## wapl-1, Wings apart-like protein homolog 1 in Caenorhabditis elegans [H2L0H5]

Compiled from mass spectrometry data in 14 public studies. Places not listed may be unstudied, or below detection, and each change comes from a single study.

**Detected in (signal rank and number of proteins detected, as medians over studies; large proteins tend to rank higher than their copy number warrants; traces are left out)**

- embryo	rank 770 of 1900 (1 study)
- L4 larva	rank 2000 of 6000 (1 study)
- whole animal	rank 1900 of 5500 (2 studies, 1100 to 2800)
- young adult	rank 2500 of 5200 (2 studies, 2300 to 2700)
- whole organism	rank 2800 of 5100 (3 studies, 2100 to 3000)
- whole body	rank 3100 of 5800 (2 studies, 2400 to 3700)

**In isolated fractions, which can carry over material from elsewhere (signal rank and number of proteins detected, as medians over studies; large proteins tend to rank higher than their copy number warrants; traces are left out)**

- L4 larva, mitochondria	rank 1300 of 5900 (1 study)

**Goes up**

- insoluble protein aggregates from Caenorhabditis elegans; day 6 vs day 0, wild type: 2.5x (n=3)
- whole adult Caenorhabditis elegans worms fed E. coli HT115; adult day 12 vs adult day 2, both control RNAi: 1.8x (n=5)
- whole 4-day-old adult Caenorhabditis elegans EG1285 unc-47p::GFP GABAergic reporter worms; 200 µg/mL silica nanoparticles vs water mock control: 1.6x (n=6)

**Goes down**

- soluble fraction of lysate from non-synchronized hsp-17 deletion Caenorhabditis elegans heated at 37 °C; added Sip1 vs no added chaperone: 1.8x (n=4)

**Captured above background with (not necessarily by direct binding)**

- streptavidin pull-downs of biotinylated proteins from whole Caenorhabditis elegans animals; DAF-16::TurboID pull-down in daf-2(e1370) vs control line pull-down: 32x (n=3)
- antiserum co-immunoprecipitations from lysate of mixed-stage Caenorhabditis elegans worms; Sip1 pull-down vs pre-immune serum control, at 20 °C: 4.9x (n=3)
- antiserum co-immunoprecipitations from lysate of mixed-stage Caenorhabditis elegans worms; Hsp16.2 pull-down vs pre-immune serum control, at 20 °C: 6x (n=3)